Mus musculus Membrane-associated phosphatidylinositol transfer protein 3 (Pitpnm3) [Q3UHE1]

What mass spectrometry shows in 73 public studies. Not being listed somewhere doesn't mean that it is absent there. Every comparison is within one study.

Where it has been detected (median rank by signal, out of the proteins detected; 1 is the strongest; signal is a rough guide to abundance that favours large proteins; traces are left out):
neural retina | no. 1700 of 6200 (2 studies, 1300 to 2100)
olfactory bulb | no. 1800 of 5200 (2 studies, 1400 to 2300)
retina | no. 2000 of 4800 (7 studies, 850 to 2400)
hypothalamus | no. 2800 of 7100 (3 studies, 2100 to 3400)
striatum | no. 2900 of 6500 (5 studies, 2700 to 4500)
cerebral cortex | no. 2900 of 6500 (10 studies, middle half 2400 to 3300)
thalamus | no. 3500 of 8800 (1 study)
prefrontal cortex | no. 2900 of 5600 (4 studies, 2200 to 3300)
cerebellum | no. 3100 of 6300 (4 studies, 2700 to 4000)
forebrain excitatory neurons | no. 2800 of 4700 (1 study)
brain | no. 3200 of 6000 (22 studies, middle half 3000 to 3700)
lung | no. 4600 of 9700 (1 study)
primary neurons | no. 4400 of 9200 (1 study)
podocytes | no. 4100 of 7400 (1 study)
hippocampus | no. 4000 of 6700 (10 studies, middle half 3100 to 4300)
midbrain | no. 3500 of 5100 (1 study)
MIN6 cells | no. 4900 of 8300 (1 study)
liver | no. 4900 of 7700 (2 studies, 3300 to 6600)
kidney | no. 6700 of 11000 (1 study)

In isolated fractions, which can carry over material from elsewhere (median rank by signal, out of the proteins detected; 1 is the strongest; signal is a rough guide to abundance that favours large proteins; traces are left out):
retina outer nuclear layer, outer nuclear layer | no. 810 of 3200 (1 study)
retina photoreceptor segments, photoreceptor segments | no. 840 of 3000 (1 study)
cerebral cortex, synaptoneurosomes | no. 1900 of 8600 (1 study)

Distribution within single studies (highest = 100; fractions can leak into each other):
brain 100, liver 28, kidney 26
brain 100, large intestine 33, lung 21

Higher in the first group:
4 weeks vs 1 week of age, in brain of C57BL/6J mice: 2.2x (n=9)
spared nerve injury vs sham, 10 days after surgery, in L3-5 dorsal root ganglia of 12-week-old female mice: 1.6x (n=6)

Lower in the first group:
beta-cell Vps41 knockout vs floxed control, in pancreatic islets of female mice: 2.7x (n=3)
Oat knockout vs heterozygous, in retina of Oat mutant mouse line: 1.5x (n=4)

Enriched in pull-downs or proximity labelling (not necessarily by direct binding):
Anxa1-Cre APEX2 pull-down vs Cre-negative control, Lrrk2 G2019S vehicle, in streptavidin pull-downs of APEX2-biotinylated proteins from the striatum of adult mice with Anxa1-Cre-targeted dopamine axons: 7.2x (n=3)
Anxa1-Cre APEX2 pull-down vs Cre-negative control, Lrrk2 G2019S vehicle, in streptavidin pull-downs of APEX2-biotinylated proteins from the substantia nigra pars compacta of adult mice with Anxa1-Cre-targeted dopamine neurons: 4.7x (n=3)

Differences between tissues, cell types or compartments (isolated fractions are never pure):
hippocampus vs cerebral cortex, in Mus musculus: 2x lower (n=16)
kidney vs brain, in Mus musculus: 4x lower (n=2)
liver vs brain, in Mus musculus: 3.6x lower (n=2)

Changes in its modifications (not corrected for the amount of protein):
S295 phosphorylation (Q3UHE1): Fgfr2 lacking exon 18 overexpression vs GFP, in mouse NMuMG mammary epithelial cells stably expressing the indicated construct: 2x higher (n=4)
S321 phosphorylation (Q3UHE1): high KCl (56 mM, 5 min) vs low KCl (5.6 mM, 5 min), in cultured hippocampal neurons from mouse embryos (DIV21): 1.7x lower (n=4)
S907 phosphorylation (Q3UHE1): full-length Fgfr2 overexpression vs GFP, in mouse NMuMG mammary epithelial cells stably expressing the indicated construct: 1.5x higher (n=4)
S907 phosphorylation (Q3UHE1): Fgfr2 lacking exon 18 fused to Bicc1 vs full-length Fgfr2 fused to Bicc1, in mouse NMuMG mammary epithelial cells stably expressing the indicated construct: 1.7x lower (n=3)
S946 phosphorylation (Q3UHE1): high KCl (56 mM, 5 min) vs low KCl (5.6 mM, 5 min), in cultured hippocampal neurons from mouse embryos (DIV21): 1.7x higher (n=4)
S950 phosphorylation (Q3UHE1): high KCl (56 mM, 5 min) vs low KCl (5.6 mM, 5 min), in cultured hippocampal neurons from mouse embryos (DIV21): 1.6x higher (n=4)